Lipids and lipophilic metabolites in fasting blood plasma of human never smokers aged 40–80

Adults aged 40 to 80 in a US multicenter COPD cohort gave fasting plasma samples at enrollment. This group is limited to participants who had never smoked, while the rest of the cohort were heavy smokers. Lipophilic compounds were measured by reversed-phase LC-MS/MS in positive ion mode, using a method tuned for lipids.

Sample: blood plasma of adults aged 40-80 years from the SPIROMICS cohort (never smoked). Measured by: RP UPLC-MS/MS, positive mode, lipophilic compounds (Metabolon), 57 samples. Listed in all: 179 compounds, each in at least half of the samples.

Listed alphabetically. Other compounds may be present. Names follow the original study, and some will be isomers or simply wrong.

• 2-Aminooctanoic acid
• alpha-Tocopherol
• Arachidonoylcholine
• beta-Cryptoxanthin
• Bilirubin
• Bilirubin (tentative)
• Biliverdin
• CAR 10:0
• CAR 10:0;OH
• CAR 10:1
• CAR 11:1
• CAR 12:0
• CAR 12:1
• CAR 14:0
• CAR 14:1 (tentative)
• CAR 16:0
• CAR 16:1 (tentative)
• CAR 17:0 (tentative)
• CAR 18:0
• CAR 18:0;DC (tentative)
• CAR 18:1
• CAR 18:1;DC (tentative)
• CAR 18:1;OH
• CAR 18:2 (tentative)
• CAR 18:3 (tentative)
• CAR 20:0 (tentative)
• CAR 20:1 (tentative)
• CAR 20:2 (tentative)
• CAR 20:3 (tentative)
• CAR 20:4
• CAR 22:0 (tentative)
• CAR 24:0 (tentative)
• CAR 24:1 (tentative)
• CAR 26:0 (tentative)
• CAR 26:1 (tentative)
• CAR 8:0
• CAR 9:0
• Carotene diol
• Cer 17:1;O2/16:0 (tentative)
• Cer 18:0;O2/16:0
• Cer 18:1;O2/14:0 or Cer 16:1;O2/16:0 (tentative)
• Cer 18:1;O2/16:0
• Cer 18:1;O2/18:0 (tentative)
• Cer 18:2;O2/16:0 (tentative)
• Cer 18:2;O2/18:0 (tentative)
• Cer 18:2;O2/22:0 (tentative)
• Cer 38:1;O2 (tentative)
• Cer 40:2;O2 (tentative)
• Cer 42:3;O2 (tentative)
• Cholesterol
• Deoxycholic acid
• DG 16:1_18:2 (tentative)
• DG 16:1_18:2 or DG 16:0_18:3 (tentative)
• DG 18:1_18:2
• DG 18:1_20:4 (tentative)
• DG 18:2_18:2 (tentative)
• DG 18:2_20:4 (tentative)
• Docosahexaenoylcholine
• gamma-Tocopherol or beta-Tocopherol
• Heme
• HexCer 18:1;O2/16:0
• HexCer 18:1;O2/18:0
• HexCer 18:1;O2/24:1;OH (tentative)
• HexCer 18:2;O2/22:0 (tentative)
• HexCer 18:2;O2/23:0 (tentative)
• HexCer 38:1;O2 (tentative)
• HexCer 42:3;O2 (tentative)
• LacCer 18:1;O2/16:0
• LacCer 18:1;O2/22:0 (tentative)
• LacCer 18:1;O2/24:1 (tentative)
• Linoleoylcholine (tentative)
• LPC 16:0
• LPC 16:1 (tentative)
• LPC 18:0
• LPC 18:1
• LPC 18:2
• LPC 18:3 (tentative)
• LPC 20:4 (tentative)
• LPC 24:0
• LPC 26:0 (tentative)
• LPC P-16:0 (tentative)
• LPE 16:0
• LPE 18:0
• LPE 18:1
• LPE 20:4 (tentative)
• LPE P-16:0 (tentative)
• LPE P-18:0 (tentative)
• LPE P-18:1 (tentative)
• Oleoylcholine
• Palmitoylcholine
• PC 14:0/16:0
• PC 14:0/20:4 (tentative)
• PC 16:0/16:0
• PC 16:0/16:1 (tentative)
• PC 16:0/18:0
• PC 16:0/18:1
• PC 16:0/18:2
• PC 16:0/20:3 (tentative)
• PC 16:0/20:4
• PC 16:0/22:6
• PC 16:1/18:3 (tentative)
• PC 18:0/18:1
• PC 18:0/18:2 (tentative)
• PC 18:0/20:4
• PC 18:0/22:6
• PC 18:1/22:6 (tentative)
• PC 18:2/18:2
• PC 18:2/18:3 (tentative)
• PC 18:2/20:4 (tentative)
• PC P-16:0/16:0 (tentative)
• PC P-16:0/16:1 (tentative)
• PC P-16:0/18:1 (tentative)
• PC P-16:0/18:2 (tentative)
• PC P-16:0/20:4 (tentative)
• PE 16:0/18:1
• PE 16:0/18:2
• PE 16:0/20:4 (tentative)
• PE 16:0/22:6 (tentative)
• PE 18:0/18:1
• PE 18:0/18:2 (tentative)
• PE 18:0/20:4
• PE 18:0/22:6 (tentative)
• PE 18:1/18:2 (tentative)
• PE 18:1/20:4 (tentative)
• PE 18:1/22:6 (tentative)
• PE P-16:0/18:1 (tentative)
• PE P-16:0/18:2 (tentative)
• PE P-16:0/20:4 (tentative)
• PE P-18:0/18:1
• PE P-18:0/18:2 (tentative)
• PE P-18:0/20:4 (tentative)
• PE-Cer 18:1;O2/16:0
• PI 16:0/18:1 (tentative)
• PI 16:0/18:2
• PI 18:0/18:1 (tentative)
• PI 18:0/18:2
• PI 18:0/20:4
• Piperine
• PS 18:0_18:1
• Retinol
• SM 18:0;O2/14:0 (tentative)
• SM 18:0;O2/16:0 (tentative)
• SM 18:0;O2/22:0 (tentative)
• SM 18:1;O2/16:0;O (tentative)
• SM 18:1;O2/18:0
• SM 18:1;O2/20:2 or SM 18:2;O2/20:1 or SM 16:1;O2/22:2 (tentative)
• SM 18:1;O2/22:0 (tentative)
• SM 18:1;O2/23:0 (tentative)
• SM 18:1;O2/24:0
• SM 18:2;O2/18:1 (tentative)
• SM 18:2;O2/23:1 (tentative)
• SM 18:2;O2/24:2 (tentative)
• SM 31:1;O2 (tentative)
• SM 32:1;O2 (tentative)
• SM 32:2;O2 (tentative)
• SM 33:1;O2 (tentative)
• SM 33:2;O2 (tentative)
• SM 34:1;O2
• SM 34:2;O2 (tentative)
• SM 35:1;O2
• SM 36:0;O2 (tentative)
• SM 36:2;O2
• SM 37:1;O2 (tentative)
• SM 38:0;O2 (tentative)
• SM 38:1;O2 (tentative)
• SM 38:2;O2 (tentative)
• SM 39:1;O2 (tentative)
• SM 39:2;O2 (tentative)
• SM 40:2;O2 (tentative)
• SM 40:3;O2 (tentative)
• SM 41:2;O2 (tentative)
• SM 42:2;O2 (tentative)
• SM 42:3;O2 (tentative)
• SM 43:1;O2 (tentative)
• Sphinganine 1-phosphate
• Sphingosine
• Sphingosine 1-phosphate
• Stearoyl ethanolamide
• Stearoylcholine (tentative)

The list is dominated by phosphatidylcholines, phosphatidylethanolamines including plasmalogens, sphingomyelins, ceramides and long-chain acylcarnitines, which are typical plasma lipid classes. Fat-soluble vitamins and pigments are also present, including alpha-tocopherol, retinol, beta-cryptoxanthin and bilirubin. Many lipid identities are marked as tentative.